# CCDC102B – Coiled-coil domain-containing protein 102B, Homo sapiens

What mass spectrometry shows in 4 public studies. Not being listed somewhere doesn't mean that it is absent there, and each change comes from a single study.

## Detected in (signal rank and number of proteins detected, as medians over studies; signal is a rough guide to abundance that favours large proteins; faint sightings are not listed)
heart left ventricle: #1400 of 2500 (1 study)
A2780 cells: #3400 of 7300 (1 study)

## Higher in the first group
MG132 (from 2 h after infection) vs no MG132, in vaccinia virus infection at 12 h — human HFFF-TERT fibroblasts — 1.8x (n=3)

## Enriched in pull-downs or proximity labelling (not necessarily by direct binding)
Flag-p62 pull-down vs empty vector pull-down — anti-Flag pull-downs from human HEK293T cells — quantified only in Flag-p62 (n=3)